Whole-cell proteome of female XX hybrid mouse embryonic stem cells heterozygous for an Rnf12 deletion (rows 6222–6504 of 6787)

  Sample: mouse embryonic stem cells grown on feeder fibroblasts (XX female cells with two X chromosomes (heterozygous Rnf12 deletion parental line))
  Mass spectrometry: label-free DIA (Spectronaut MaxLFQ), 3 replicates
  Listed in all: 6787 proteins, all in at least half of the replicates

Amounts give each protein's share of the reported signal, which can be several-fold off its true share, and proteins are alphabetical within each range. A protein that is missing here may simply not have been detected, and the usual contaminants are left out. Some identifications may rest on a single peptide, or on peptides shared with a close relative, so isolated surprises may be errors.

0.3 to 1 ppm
2310061I04Rik [B8JJ66]; Abcb11 [Q9QY30]; Acd [Q5EE38]; Adam23 [Q9R1V7]; Adam9 [Q61072]; Adap1 [E9PY16]; Adck5 [Q80V03]; Adgrl1 [Q80TR1]; Afap1 [Q80YS6]; Aftph [Q80WT5]; Aggf1 [Q7TN31].
Agl [F8VPN4]; Aifm2 [Q8BUE4]; Aktip [Q64362]; Alg1 [Q921Q3]; Amph [Q7TQF7]; Ankrd49 [Q8VE42]; Anks1a [P59672]; Aplf [Q9D842]; Arf2 [Q8BSL7]; Arl2bp [Q9D385]; Arl5a [Q80ZU0].
Arl6ip4 [Q9JM93]; Atg7 [Q9D906]; Atp2b4 [Q6Q477]; Aurkc [O88445]; Avl9 [Q80U56]; Axl [Q00993]; B2m [P01887]; B3galnt1 [Q920V1]; B4galt7 [Q8R087]; BC004004 [Q99KU6]; Bicd1 [Q8BR07].
Bicra [F8VPZ9]; Bloc1s6 [Q9R0C0]; C1galt1c1 [Q9JMG2]; Cachd1 [Q6PDJ1]; Caprin2 [Q05A80]; Casp7 [P97864]; Casp8 [O89110]; Casp9 [Q8C3Q9]; Cav2 [Q9WVC3]; Ccdc88a [Q5SNZ0]; Ccm2 [Q8K2Y9].
Ccnc [Q62447]; Cenpb [P27790]; Cinp [Q9D0V8]; Clcn2 [Q9R0A1]; Cldn3 [Q9Z0G9]; Cmklr1 [P97468]; Cmtm4 [Q8CJ61]; Coa6 [Q8BGD8]; Cox7a1 [P56392]; Cramp1 [Q6PG95]; Crls1 [Q80ZM8].
Dgcr6 [O35347]; Dgkz [Q80UP3]; Dhrs13 [Q5SS80]; Diaph2 [O70566]; Dip2c [B2RQ71]; Dmrtc1c1 [Q14AJ8]; Dnajb4 [Q9D832]; Dph6 [Q9CQ28]; Echdc1 [Q9D9V3]; Egln1 [Q91YE3]; Elmo2 [Q8BHL5].
Eogt [Q8BYW9]; Ercc5 [P35689]; Esco1 [Q69Z69]; Evi5 [P97366]; Extl2 [Q9ES89]; Extl3 [Q9WVL6]; Fancb [Q3TEX6]; Fbxo2 [Q80UW2]; Fez2 [Q6TYB5]; Fmnl3 [Q6ZPF4]; Fn3krp [Q8K274].
Foxn3 [Q499D0]; Foxo1 [Q9R1E0]; Foxo3 [Q9WVH4]; Fryl [F8VQ05]; Fut11 [Q8BHC9]; Galk2 [Q68FH4]; Gdap2 [Q9DBL2]; Gm6871 [L7N248]; Gps2 [Q921N8]; Gramd1a [Q8VEF1]; Gulp1 [Q8K2A1].
Hcfc2 [Q9D968]; Hgfac [Q9R098]; Hrob [Q32P12]; Hunk [O88866]; Ibtk [Q6ZPR6]; Ifi211/Ifi204 [P0DOV1]; Ift46 [Q9DB07]; Ift88 [Q61371]; Irag2 [G5E880]; Irak3 [Q8K4B2]; Itgb7 [P26011].
Itpkc [Q7TS72]; Jak1 [P52332]; Jmy [Q9QXM1]; Khdc4 [Q3TCX3]; Kif16b [B1AVY7]; Kif3a [P28741]; L1cam [P11627]; Lcp1 [Q61233]; Lig4 [Q8BTF7]; Loxl3 [Q9Z175]; Lrg1 [Q91XL1].
Lrrc34 [Q9DAM1]; Lsm7 [Q9CQQ8]; Mbnl1 [A0A0A6YVV8]; Mboat7 [Q8CHK3]; Mbtps1 [Q9WTZ2]; Med29 [Q9DB91]; Mgat1 [P27808]; Mgat5 [Q8R4G6]; Mib2 [Q8R516]; Midn [Q3TPJ7]; Mink1 [Q9JM52].
Misp3 [A0A087WQ89]; Mplkip [Q9D011]; Mpzl1 [A0A0A6YW22]; Mroh1 [E0CZ22]; Mrtfa [Q8K4J6]; Msantd4 [Q91YU3]; Mtmr14 [Q8VEL2]; Mtmr3 [Q8K296]; Mtmr6 [Q8VE11]; Mtrf1 [Q8K126]; Mtrf1l [Q8BJU9].
Mttp [O08601]; Myo9a [Q8C170]; Mzt1 [Q8BUR9]; Ndel1 [Q9ERR1]; Net1 [Q9Z206]; Neurl4 [Q5NCX5]; Nme7 [Q9QXL8]; Nynrin [Q5DTZ0]; Oas1b [Q60856]; Odf2l [A0A0G2JF51]; Osgepl1 [Q6PEB4].
Otud6a [Q6IE21]; Pafah2 [Q8VDG7]; Parp16 [Q7TMM8]; Parp3 [Q3ULW8]; Patj [Q63ZW7]; Pdzk1 [Q9JIL4]; Pik3cb [Q8BTI9]; Pik3r2 [O08908]; Pknox1 [O70477]; Plekhg5 [Q66T02]; Plxnb1 [Q8CJH3].
Pmel [Q60696]; Pomgnt2 [Q8BW41]; Pptc7 [Q6NVE9]; Prelid3b [Q9CYY7]; Pten [O08586]; Ptov1 [Q91VU8]; Ptp4a2 [O70274]; Ptpn9 [O35239]; Ptprj [Q64455]; Pxk [Q8BX57]; Rabep1 [O35551].
Raet1a/Raet1b/Raet1c/… [O08602]; Rapgef1 [A0A5F8MPI9]; Rfx5 [Q9JL61]; Rfxap [Q8VCG9]; Rimoc1 [Q8BR90]; Ring1 [O35730]; Ripor1 [Q68FE6]; Rnf34 [Q99KR6]; Rspry1 [Q8BVR6]; Rufy1 [Q8BIJ7]; Rxra [P28700].
Sass6 [Q80UK7]; Scrn3 [Q3TMH2]; Serinc1 [Q9QZI8]; Serpinb1a [Q9D154]; Sestd1 [Q80UK0]; Sike1 [Q9CPR7]; Sirpa [P97797]; Slc10a7 [Q5PT53]; Slc25a40 [Q8BGP6]; Slc25a46 [Q9CQS4]; Slc37a2 [Q9WU81].
Slc44a2 [Q8BY89]; Slc5a1 [Q8C3K6]; Slx4 [Q6P1D7]; Snapc2 [Q91XA5]; Snapc4 [Q8BP86]; Spring1 [Q8BTG6]; Spry1 [Q9QXV9]; Ssna1 [Q9JJ94]; Suco [Q8C341]; Syce1 [Q9D495]; Synj1 [Q8CHC4].
Szt2 [A2A9C3]; Tada1 [Q99LM9]; Taf13 [P61216]; Tatdn1 [Q6P8M1]; Tes [Q3ULB1]; Tgfb1i1 [Q62219]; Tigd2 [Q0VBL1]; Tle1 [Q62440]; Tmcc1 [Q69ZZ6]; Tmem243 [A0A0G2JEH3]; Tmem35a [Q9D328].
Tmem47 [Q9JJG6]; Tmem79 [Q9D709]; Tpst1 [O70281]; Tram1 [Q91V04]; Trmo [Q562D6]; Trmt44 [Q9D2Q2]; Trpm4 [Q7TN37]; Tstd3 [Q9D0B5]; Ttyh3 [Q6P5F7]; Tusc2 [Q9WVF8]; Ubap1 [Q8BH48].
Ube2v1 [Q9CZY3]; Ucp2 [P70406]; Ugt1a7 [Q6ZQM8]; Ugt8 [Q64676]; Unc5b [Q8K1S3]; Usp3 [Q91W36]; Wdr24 [Q8CFJ9]; Wfdc2 [Q9DAU7]; Wwc2 [Q6NXJ0]; Xiap [Q60989]; Zfand5 [O88878].
Zfp955b [L7N232]; Zfp978 [A2A7I1]; Zfp990 [B1AVN5]; Znhit1 [Q8R331]; Zswim1 [Q9CWV7].

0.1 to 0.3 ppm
Abl1 [P00520]; Acyp2 [P56375]; Akt3 [Q9WUA6]; Atg9a [Q68FE2]; B3GNT2 [Q9Z222]; Camk2b [P28652]; Capn7 [Q9R1S8]; Ccnd3 [P30282]; Cers6 [Q8C172]; Daglb [Q91WC9]; Dhdh [Q9DBB8].
Dhx34 [Q9DBV3]; Dock1 [Q8BUR4]; Gabpb1 [Q00420]; Gdpgp1 [Q3TLS3]; Gm26602 [M0QWA4]; Gria3 [Q9Z2W9]; Hif1a [Q61221]; Inpp5k [Q8C5L6]; Isg15 [Q64339]; Itfg2 [Q91WI7]; Kank4 [Q6P9J5].
Kat6a [Q8BZ21]; Mdm4 [O35618]; Miga1 [Q4QQM5]; Mllt6 [B1AR09]; Nars2 [Q8BGV0]; Numbl [O08919]; Parp14 [Q2EMV9]; Pcif1 [P59114]; Pkdrej [Q9Z0T6]; Plekha8 [Q80W71]; Prmt9 [Q3U3W5].
Rad54b [Q6PFE3]; Serhl [Q9EPB5]; Sirt3 [Q8R104]; Slc15a1 [Q9JIP7]; Smim14 [Q91VT8]; Snx24 [Q9CRB0]; Spag1 [Q80ZX8]; Spryd7 [Q3TFQ1]; Stk16 [O88697]; Tada2b [D3Z4Z0]; Them4 [Q3UUI3].
Timp2 [P25785]; Tmem65 [Q4VAE3]; Zfx [P17012].